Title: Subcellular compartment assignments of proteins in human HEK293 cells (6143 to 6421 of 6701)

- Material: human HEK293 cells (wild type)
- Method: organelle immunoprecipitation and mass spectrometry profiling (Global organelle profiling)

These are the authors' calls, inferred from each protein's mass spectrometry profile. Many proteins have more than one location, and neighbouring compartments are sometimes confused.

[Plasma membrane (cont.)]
gene_name	accession	description	note
OCLN	Q16625	Occludin	
PACSIN2	Q9UNF0	Protein kinase C and casein kinase substrate in neurons protein 2	
PAG1	Q9NWQ8	Phosphoprotein associated with glycosphingolipid-enriched microdomains 1	
PALM	O75781	Paralemmin-1	
PALM2AKAP2	C9JVY5	PALM2 and AKAP2 fusion	
PALM3	K7EKN5	Paralemmin 3	
PALS1	Q8N3R9	Protein PALS1	
PALS2	Q9NZW5	Protein PALS2	
PANX1	Q96RD7	Pannexin-1	
PARD3	Q8TEW0	Partitioning defective 3 homolog	
PARD6B	Q9BYG5	Partitioning defective 6 homolog beta	
PARVA	Q9NVD7	Alpha-parvin	
PARVB	Q9HBI1	Beta-parvin	
PATJ	Q8NI35	InaD-like protein	
PCDH10	Q9P2E7	Protocadherin-10	
PCDH7	O60245	Protocadherin-7	
PCDH9	Q9HC56	Protocadherin-9	
PCNX3	Q9H6A9	Pecanex-like protein 3	
PDE8A	O60658	High affinity cAMP-specific and IBMX-insensitive 3',5'-cyclic phosphodiesterase 8A	
PDLIM1	O00151	PDZ and LIM domain protein 1	UniProt gives cytoplasm and cytoskeleton
PDLIM7	Q9NR12	PDZ and LIM domain protein 7	UniProt gives cytoplasm and cytoskeleton
PHLDA3	Q9Y5J5	Pleckstrin homology-like domain family A member 3	UniProt gives cytoplasm and membrane
PHLDB1	Q86UU1	Pleckstrin homology-like domain family B member 1	
PIEZO1	Q92508	Piezo-type mechanosensitive ion channel component 1	
PIK3R1	P27986	Phosphatidylinositol 3-kinase regulatory subunit alpha	
PIK3R2	O00459	Phosphatidylinositol 3-kinase regulatory subunit beta	
PIP5K1C	O60331	Phosphatidylinositol 4-phosphate 5-kinase type-1 gamma	
PKP2	Q99959	Plakophilin-2	
PKP4	Q99569	Plakophilin-4	
PLCB1	Q9NQ66	1-phosphatidylinositol 4,5-bisphosphate phosphodiesterase beta-1	UniProt gives nucleus and cytoplasm
PLCB3	Q01970	1-phosphatidylinositol 4,5-bisphosphate phosphodiesterase beta-3	UniProt gives cytoplasm and membrane
PLCB4	Q15147	1-phosphatidylinositol 4,5-bisphosphate phosphodiesterase beta-4	
PLCD3	Q8N3E9	1-phosphatidylinositol 4,5-bisphosphate phosphodiesterase delta-3	
PLCL2	Q9UPR0	Inactive phospholipase C-like protein 2	UniProt gives cytoplasm
PLD2	O14939	Phospholipase D2	
PLEKHA1	Q9HB21	Pleckstrin homology domain-containing family A member 1	
PLEKHO1	Q53GL0	Pleckstrin homology domain-containing family O member 1	
PLPP1	O14494	Phospholipid phosphatase 1	
PLPP3	O14495	Phospholipid phosphatase 3	
PLSCR1	O15162	Phospholipid scramblase 1	
PLXNA1	Q9UIW2	Plexin-A1	
PLXNB2	A0PK02	PLXNB2 protein	
POLE2	P56282	DNA polymerase epsilon subunit 2	UniProt gives nucleus
PPFIBP1	Q86W92	Liprin-beta-1	UniProt gives cytoplasm and cell cortex
PPFIBP1-ALK	G5EKE5	Tyrosine-protein kinase receptor	
PPP1CC	P36873	Serine/threonine-protein phosphatase PP1-gamma catalytic subunit	UniProt gives cytoplasm and nucleus
PPP1R12A	O14974	Protein phosphatase 1 regulatory subunit 12A	UniProt gives cytoplasm and cytoskeleton
PPP1R12C	Q9BZL4	Protein phosphatase 1 regulatory subunit 12C	UniProt gives cytoplasm and cytoskeleton
PPP1R13B	Q96KQ4	Apoptosis-stimulating of p53 protein 1	UniProt gives cytoplasm and nucleus
PPP1R9B	Q96SB3	Neurabin-2	
PRKCD	Q05655	Protein kinase C delta type	
PRNP	P04156	Major prion protein	
PROCR	Q9UNN8	Endothelial protein C receptor	
PROSER2	Q86WR7	Proline and serine-rich protein 2	
PSD3	Q9NYI0	PH and SEC7 domain-containing protein 3	
PTGFRN	Q4QQP8	PTGFRN protein	
PTK7	Q13308	Inactive tyrosine-protein kinase 7	
PTP4A1	Q93096	Protein tyrosine phosphatase type IVA 1	
PTP4A2	Q12974	Protein tyrosine phosphatase type IVA 2	
PTPN11	Q06124	Tyrosine-protein phosphatase non-receptor type 11	UniProt gives cytoplasm and nucleus
PTPN13	Q12923	Tyrosine-protein phosphatase non-receptor type 13	UniProt gives cytoplasm and cytoskeleton
PTPRA	P18433	Receptor-type tyrosine-protein phosphatase alpha	
PTPRF	P10586	Receptor-type tyrosine-protein phosphatase F	
PTPRG	P23470	Receptor-type tyrosine-protein phosphatase gamma	
PTPRK	Q86WJ2	Receptor-type tyrosine-protein phosphatase kappa	
PTPRS	Q13332	Receptor-type tyrosine-protein phosphatase S	
PTPRU	Q92729	Receptor-type tyrosine-protein phosphatase U	
PVR	P15151	Poliovirus receptor	
Q59EA4	Q59EA4	Phospholipase D1	
Q6ZT73	Q6ZT73	cDNA FLJ44903 fis, clone BRAMY3005184, highly similar to Mus musculus ankyrin 3, epithelial (Ank3)	
Q9UEI6	Q9UEI6	Polio virus related protein 2, alpha isoform	
RAB10	P61026	Ras-related protein Rab-10	UniProt gives cytoplasmic vesicle membrane and Golgi
RAB12	A0A3B3ITT1	Ras-related protein Rab-12	
RAB13	P51153	Ras-related protein Rab-13	
RAB22A	Q9UL26	Ras-related protein Rab-22A	
RAB23	Q9ULC3	Ras-related protein Rab-23	
RAB34	Q9BZG1	Ras-related protein Rab-34	UniProt gives cytoplasm and Golgi
RAB35	Q15286	Ras-related protein Rab-35	
RAB8B	Q92930	Ras-related protein Rab-8B	
RAC1	A4D2P0	small monomeric GTPase	
RADIL	Q96JH8	Ras-associating and dilute domain-containing protein	
RAI14	Q9P0K7	Ankycorbin	
RALA	P11233	Ras-related protein Ral-A	
RALB	P11234	Ras-related protein Ral-B	
RAP1A	P62834	Ras-related protein Rap-1A	
RAP1B/RAP1BL	P61224	Ras-related protein Rap-1b	
RAP2A	P10114	Ras-related protein Rap-2a	UniProt gives midbody and cell projection
RAP2B	P61225	Ras-related protein Rap-2b	UniProt gives recycling endosome membrane
RAP2C	Q9Y3L5	Ras-related protein Rap-2c	UniProt gives cytoplasm and recycling endosome membrane
RAPH1	C9K0J5	Ras association (RalGDS/AF-6) and pleckstrin homology domains 1	
RASA2	Q15283	Ras GTPase-activating protein 2	UniProt gives cytoplasm and perinuclear region
RASA3	Q14644	Ras GTPase-activating protein 3	
RASSF8	Q8NHQ8	Ras association domain-containing protein 8	
RDX	P35241	Radixin	
RELL1	Q8IUW5	RELT-like protein 1	
RESDA1	Q5Y190	Cadherin EGF LAG seven-pass G-type receptor 3	
RGS19	P49795	Regulator of G-protein signaling 19	
RHBDF2	Q6PJF5	Inactive rhomboid protein 2	
RHOA	P61586	Transforming protein RhoA	
RHOBTB3	O94955	Rho-related BTB domain-containing protein 3	UniProt gives Golgi
RHOF	Q9HBH0	Rho-related GTP-binding protein RhoF	
RHOG	P84095	Rho-related GTP-binding protein RhoG	
RHOQ	P17081	Rho-related GTP-binding protein RhoQ	
RNF130	Q86XS8	E3 ubiquitin-protein ligase RNF130	
RNF149	Q8NC42	E3 ubiquitin-protein ligase RNF149	
ROBO1	Q9Y6N7	Roundabout homolog 1	
ROBO2	Q9HCK4	Roundabout homolog 2	
ROCK1	Q13464	Rho-associated protein kinase 1	
RP2	O75695	Protein XRP2	
RRAS	P10301	Ras-related protein R-Ras	
RRAS2	P62070	Ras-related protein R-Ras2	
RSPRY1	Q96DX4	RING finger and SPRY domain-containing protein 1	
RSU1	Q15404	Ras suppressor protein 1	
RTN4R	Q9BZR6	Reticulon-4 receptor	
S100A10	P60903	Protein S100-A10	
SCARB1	Q8WTV0	Scavenger receptor class B member 1	
SCARF2	Q96GP6	Scavenger receptor class F member 2	
SCRIB	A0A0G2JPP5	Protein scribble homolog	
SDC1	P18827	Syndecan-1	
SDC2	P34741	Syndecan-2	
SDC3	O75056	Syndecan-3	
SDC4-ROS1_S4;R34	M1VE83	Tyrosine-protein kinase receptor	
SDK1	Q7Z5N4	Protein sidekick-1	
SDK2	Q58EX2	Protein sidekick-2	
SEMA4D	Q92854	Semaphorin-4D	
SEMA6A	Q9H2E6	Semaphorin-6A	
SEPTIN2	Q15019	Septin-2	UniProt gives cytoplasm and cytoskeleton
SEPTIN3	Q9UH03	Neuronal-specific septin-3	UniProt gives cytoplasm and cytoskeleton
SEPTIN5	Q99719	Septin-5	UniProt gives cytoplasm and cytoskeleton
SERPINE2	P07093	Glia-derived nexin	
SFT2D2	O95562	Vesicle transport protein SFT2B	
SH3BP4	Q9P0V3	SH3 domain-binding protein 4	
SHOC2	Q9UQ13	Leucine-rich repeat protein SHOC-2	UniProt gives cytoplasm and nucleus
SLC12A2	P55011	Solute carrier family 12 member 2	
SLC16A1	P53985	Monocarboxylate transporter 1	
SLC16A10	Q8TF71	Monocarboxylate transporter 10	
SLC16A2	P36021	Monocarboxylate transporter 8	
SLC19A1	P41440	Reduced folate transporter	
SLC19A2	O60779	Thiamine transporter 1	
SLC1A3	P43003	Excitatory amino acid transporter 1	
SLC1A4	P43007	Neutral amino acid transporter A	
SLC1A5	Q15758	Neutral amino acid transporter B(0)	
SLC20A1	Q8WUM9	Sodium-dependent phosphate transporter 1	
SLC26A2	P50443	Sulfate transporter	
SLC29A1	Q99808	Equilibrative nucleoside transporter 1	
SLC29A2	Q14542	Equilibrative nucleoside transporter 2	
SLC2A1	P11166	Solute carrier family 2, facilitated glucose transporter member 1	
SLC30A1	Q9Y6M5	Proton-coupled zinc antiporter SLC30A1	
SLC31A1	O15431	High affinity copper uptake protein 1	
SLC38A1	Q9H2H9	Sodium-coupled neutral amino acid symporter 1	
SLC38A2	Q96QD8	Sodium-coupled neutral amino acid symporter 2	
SLC38A3	Q99624	Sodium-coupled neutral amino acid transporter 3	
SLC39A10	Q9ULF5	Zinc transporter ZIP10	
SLC39A14	Q15043	Metal cation symporter ZIP14	
SLC39A6	Q13433	Zinc transporter ZIP6	
SLC3A2	A0A7P0TBF8	Amino acid transporter heavy chain SLC3A2	
SLC43A1	O75387	Large neutral amino acids transporter small subunit 3	
SLC44A1	Q8WWI5	Choline transporter-like protein 1	
SLC47A1	Q96FL8	Multidrug and toxin extrusion protein 1	
SLC4A2	P04920	Anion exchange protein 2	
SLC4A7	B5M450	Anion exchange protein	
SLC5A3	P53794	Sodium/myo-inositol cotransporter	
SLC5A6	Q9Y289	Sodium-dependent multivitamin transporter	
SLC6A11	P48066	Sodium- and chloride-dependent GABA transporter 3	
SLC6A15	Q9H2J7	Sodium-dependent neutral amino acid transporter B(0)AT2	
SLC6A8	P48029	Sodium- and chloride-dependent creatine transporter 1	
SLC6A9	P48067	Sodium- and chloride-dependent glycine transporter 1	
SLC7A1	P30825	High affinity cationic amino acid transporter 1	
SLC7A2	P52569	Cationic amino acid transporter 2	
SLC7A3	Q8WY07	Cationic amino acid transporter 3	
SLC7A5	Q01650	Large neutral amino acids transporter small subunit 1	
SLC7A6	Q92536	Y+L amino acid transporter 2	
SLC9A1	P19634	Sodium/hydrogen exchanger 1	
SLIT2	O94813	Slit homolog 2 protein	
SLITRK5	O94991	SLIT and NTRK-like protein 5	
SMOC1	Q9H4F8	SPARC-related modular calcium-binding protein 1	
SMPDL3B	Q92485	Acid sphingomyelinase-like phosphodiesterase 3b	
SNAP23	O00161	Synaptosomal-associated protein 23	
SNAP91	O60641	Clathrin coat assembly protein AP180	
SNTA1	Q13424	Alpha-1-syntrophin	
SNTB1	Q13884	Beta-1-syntrophin	
SNTB2	Q13425	Beta-2-syntrophin	
SORBS1	A0A0U1RQI5	Sorbin and SH3 domain containing 1	
SPECC1	Q5M775	Cytospin-B	UniProt gives nucleus and membrane
SPECC1L	Q69YQ0	Cytospin-A	
SRC	P12931	Proto-oncogene tyrosine-protein kinase Src	
SRCIN1	Q9C0H9	SRC kinase signaling inhibitor 1	UniProt gives cytoplasm and cytoskeleton
STK10	O94804	Serine/threonine-protein kinase 10	
STOM	P27105	Stomatin	
STX2	P32856	Syntaxin-2	
STX4	Q12846	Syntaxin-4	
STXBP1	P61764	Syntaxin-binding protein 1	UniProt gives cytoplasm and cytosol
STXBP2	Q15833	Syntaxin-binding protein 2	
STXBP3	O00186	Syntaxin-binding protein 3	
SUSD5	O60279	Sushi domain-containing protein 5	
SVIP	Q8NHG7	Small VCP/p97-interacting protein	
SYP	P08247	Synaptophysin	UniProt gives cytoplasmic vesicle and secretory vesicle
SYPL1	Q16563	Synaptophysin-like protein 1	UniProt gives cytoplasmic vesicle membrane and melanosome
SYT7	O43581	Synaptotagmin-7	
TAOK1	Q7L7X3	Serine/threonine-protein kinase TAO1	UniProt gives cytoplasm
TAOK3	Q9H2K8	Serine/threonine-protein kinase TAO3	
TBC1D10A	Q9BXI6	TBC1 domain family member 10A	UniProt gives cell projection and microvillus
TBC1D24	Q9ULP9	TBC1 domain family member 24	
TENM3	Q9P273	Teneurin-3	
TESC	Q96BS2	Calcineurin B homologous protein 3	
TGFBR3	Q03167	Transforming growth factor beta receptor type 3	
TLN2	Q9Y4G6	Talin-2	
TMEM132A	Q24JP5	Transmembrane protein 132A	UniProt gives Golgi and endoplasmic reticulum
TMEM222	Q9H0R3	Transmembrane protein 222	
TMEM237	Q96Q45	Transmembrane protein 237	
TMEM30A	Q9NV96	Cell cycle control protein 50A	
TMEM51	Q9NW97	Transmembrane protein 51	
TMEM94	Q12767	Transmembrane protein 94	UniProt gives endoplasmic reticulum
TNFAIP1	Q13829	BTB/POZ domain-containing adapter for CUL3-mediated RhoA degradation protein 2	UniProt gives cytoplasm and nucleus
TNFRSF10B	O14763	Tumor necrosis factor receptor superfamily member 10B	
TNIK	Q9UKE5	TRAF2 and NCK-interacting protein kinase	UniProt gives nucleus and cytoplasm
TP53BP2	Q13625	Apoptosis-stimulating of p53 protein 2	UniProt gives cytoplasm and perinuclear region
TPBG	Q13641	Trophoblast glycoprotein	
TRAF4	Q9BUZ4	TNF receptor-associated factor 4	
TRAF7	Q6Q0C0	E3 ubiquitin-protein ligase TRAF7	UniProt gives cytoplasmic vesicle and cytoplasm
TRIM23	P36406	E3 ubiquitin-protein ligase TRIM23	UniProt gives cytoplasm and endomembrane system
TRIP10	Q15642	Cdc42-interacting protein 4	
TRPM7	Q96QT4	Transient receptor potential cation channel subfamily M member 7	
TSPAN13	O95857	Tetraspanin-13	
TSPAN6	O43657	Tetraspanin-6	
TSPAN7	P41732	Tetraspanin-7	
TTC21B	Q7Z4L5	Tetratricopeptide repeat protein 21B	UniProt gives cytoplasm and cytoskeleton
TTC7A	Q9ULT0	Tetratricopeptide repeat protein 7A	
TTC7B	Q86TV6	Tetratricopeptide repeat protein 7B	
TUB	P50607	Tubby protein homolog	
TYK2	P29597	Non-receptor tyrosine-protein kinase TYK2	
UBTD2	Q8WUN7	Ubiquitin domain-containing protein 2	UniProt gives cytoplasm
ULBP2/RAET1G/RAET1L	Q9BZM5	UL16-binding protein 2	
ULBP3	Q9BZM4	UL16-binding protein 3	
UNC5B	Q8IZJ1	Netrin receptor UNC5B	
USP12	O75317	Ubiquitin carboxyl-terminal hydrolase 12	
USP46	P62068	Ubiquitin carboxyl-terminal hydrolase 46	UniProt gives cytoplasm
USP6NL	Q92738	USP6 N-terminal-like protein	UniProt gives Golgi and cytoplasmic vesicle
UTRN	P46939	Utrophin	
VANGL1	Q8TAA9	Vang-like protein 1	
VANGL2	Q9ULK5	Vang-like protein 2	
VPS37B	Q9H9H4	Vacuolar protein sorting-associated protein 37B	UniProt gives late endosome membrane
VPS37C	A5D8V6	Vacuolar protein sorting-associated protein 37C	UniProt gives late endosome membrane
WDR48	Q8TAF3	WD repeat-containing protein 48	UniProt gives nucleus and cytoplasm
WDR6	Q9NNW5	tRNA (34-2'-O)-methyltransferase regulator WDR6	UniProt gives cytoplasm
WNT5A	P41221	Protein Wnt-5a	
WWP1	Q9H0M0	NEDD4-like E3 ubiquitin-protein ligase WWP1	
WWP2	O00308	NEDD4-like E3 ubiquitin-protein ligase WWP2	UniProt gives nucleus
XPR1	Q9UBH6	Solute carrier family 53 member 1	
YES1	P07947	Tyrosine-protein kinase Yes	
ZDHHC18	Q9NUE0	Palmitoyltransferase ZDHHC18	UniProt gives Golgi
ZDHHC20	Q5W0Z9	Palmitoyltransferase ZDHHC20	
ZDHHC5	Q9C0B5	Palmitoyltransferase ZDHHC5	

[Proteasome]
gene_name	protein_id	name	note
ADRM1	Q16186	Proteasomal ubiquitin receptor ADRM1	
AFG2A	Q8NB90	ATPase family gene 2 protein homolog A	
AKIRIN2	Q53H80	Akirin-2	
BAG1	Q99933	BAG family molecular chaperone regulator 1	
DDI2	Q5TDH0	Protein DDI1 homolog 2	
ECPAS	Q5VYK3	Proteasome adapter and scaffold protein ECM29	
NGLY1	Q96IV0	Peptide-N(4)-(N-acetyl-beta-glucosaminyl)asparagine amidase	
NUB1	Q9Y5A7	NEDD8 ultimate buster 1	UniProt gives nucleus
PITHD1	Q9GZP4	PITH domain-containing protein 1	
POMP	Q9Y244	Proteasome maturation protein	
PSMA1	P25786	Proteasome subunit alpha type-1	
PSMA2	P25787	Proteasome subunit alpha type-2	
PSMA3	P25788	Proteasome subunit alpha type-3	
PSMA4	P25789	Proteasome subunit alpha type-4	
PSMA5	P28066	Proteasome subunit alpha type-5	
PSMA6	P60900	Proteasome subunit alpha type-6	
PSMA7	O14818	Proteasome subunit alpha type-7	
PSMB1	P20618	Proteasome subunit beta type-1	
PSMB2	P49721	Proteasome subunit beta type-2	
PSMB3	P49720	Proteasome subunit beta type-3	
PSMB4	P28070	Proteasome subunit beta type-4	
PSMB5	P28074	Proteasome subunit beta type-5	
PSMB6	P28072	Proteasome subunit beta type-6	
PSMB7	Q99436	Proteasome subunit beta type-7	
PSMC1	P62191	26S proteasome regulatory subunit 4	
PSMC2	P35998	26S proteasome regulatory subunit 7	